**ptsN (Nitrogen regulatory protein), Pseudomonas aeruginosa**

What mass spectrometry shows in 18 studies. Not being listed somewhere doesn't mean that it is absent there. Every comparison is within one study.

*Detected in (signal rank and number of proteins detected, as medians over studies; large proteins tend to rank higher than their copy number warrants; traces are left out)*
- cultured cells (Pseudomonas aeruginosa with Pseudomonas phage phiKZ)	no. 580 of 3300 (1 study)
- cultured cells	no. 600 of 2800 (15 studies, middle half 520 to 1000)
- pellicle biofilm	no. 1100 of 1800 (1 study)
- cultured cells (Pseudomonas aeruginosa with Pseudomonas phage WCHPA-P1)	no. 1900 of 3400 (1 study)

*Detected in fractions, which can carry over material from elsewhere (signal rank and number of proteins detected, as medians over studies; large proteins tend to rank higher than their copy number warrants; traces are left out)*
- cultured cells, membranes	no. 430 of 3600 (1 study)
- cultured cells, soluble fraction	no. 360 of 2200 (1 study)

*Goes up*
- Pseudomonas aeruginosa PAO1 cells; 10 µM D3 vs DMSO: 2.1× (n=4)

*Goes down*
- Pseudomonas aeruginosa clinical isolate LESB58 grown in cation-adjusted Mueller-Hinton broth; piperacillin (4 h) vs untreated 4 h control: 1.5× (n=4)